== 5568019 (S-(hydroxymethyl)glutathione dehydrogenase) in Aedes aegypti ==

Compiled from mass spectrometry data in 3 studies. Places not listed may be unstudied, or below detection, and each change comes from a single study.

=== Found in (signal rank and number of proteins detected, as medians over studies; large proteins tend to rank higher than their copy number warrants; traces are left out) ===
embryo (Aedes aegypti with Wolbachia pipientis): #210 of 1000 (1 study)
Aag-2 cells (Aedes aegypti with Chikungunya virus): #230 of 1300 (1 study)
Aag-2 cells: #280 of 1400 (1 study)
larva: #250 of 860 (1 study)
testis (Aedes aegypti with Wolbachia pipientis): #410 of 2400 (1 study)